## CHLRE_04g230340v5 Cilia- and flagella-associated protein 206, Chlamydomonas reinhardtii

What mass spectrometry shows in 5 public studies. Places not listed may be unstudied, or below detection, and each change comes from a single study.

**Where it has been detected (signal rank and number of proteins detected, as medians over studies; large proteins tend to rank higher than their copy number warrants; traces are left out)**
cultured cells: rank 3400 of 7100 (3 studies, 2800 to 4000)

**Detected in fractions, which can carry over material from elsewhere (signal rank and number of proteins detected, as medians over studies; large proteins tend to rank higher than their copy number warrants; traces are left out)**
cultured cells, cilia: rank 160 of 820 (1 study)
cilia: rank 190 of 1100 (1 study)